== ETFA (Electron transfer flavoprotein subunit alpha), Equus caballus ==

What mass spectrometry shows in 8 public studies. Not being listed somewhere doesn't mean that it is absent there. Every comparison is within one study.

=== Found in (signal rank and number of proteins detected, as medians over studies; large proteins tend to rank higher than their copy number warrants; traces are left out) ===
left ventricle	#120 of 3600 (2 studies)
right ventricle	#150 of 4600 (1 study)
right atrium	#140 of 3900 (2 studies, 130 to 160)
left atrium	#140 of 3100 (3 studies, 110 to 150)
yolk sac fluid	#220 of 660 (1 study)
endometrium	#420 of 2000 (1 study)
superficial digital flexor tendon	#940 of 4600 (1 study)
common digital extensor tendon	#920 of 3800 (1 study)
deep digital flexor tendon	#1000 of 3900 (1 study)
myofibroblasts	#1200 of 3200 (1 study)
articular cartilage	#1200 of 3000 (1 study)